# Canis lupus RPS27A (Ubiquitin-like domain-containing protein)

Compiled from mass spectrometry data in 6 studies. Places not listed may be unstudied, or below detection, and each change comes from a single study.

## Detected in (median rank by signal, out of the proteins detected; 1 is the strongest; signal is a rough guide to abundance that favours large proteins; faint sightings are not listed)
* endothelial colony-forming cells  no. 22 of 7200 (1 study)

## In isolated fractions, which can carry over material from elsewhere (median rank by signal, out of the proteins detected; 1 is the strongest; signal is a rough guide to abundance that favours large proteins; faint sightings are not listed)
* dog uterine stromal cells, extracellular vesicles  no. 8 of 2200 (1 study)
* jejunum, mucus  no. 12 of 3500 (1 study)
* duodenum, mucus  no. 18 of 3300 (1 study)
* ileum, mucus  no. 25 of 3100 (1 study)
* proximal colon, mucus  no. 36 of 3200 (1 study)
* distal colon, mucus  no. 63 of 3600 (1 study)
* cecum, mucus  no. 59 of 2700 (1 study)
* cerebrospinal fluid, extracellular vesicles  no. 17 of 67 (1 study)
* MDCK cells, extracellular vesicles  no. 82 of 680 (2 studies, 7 to 160)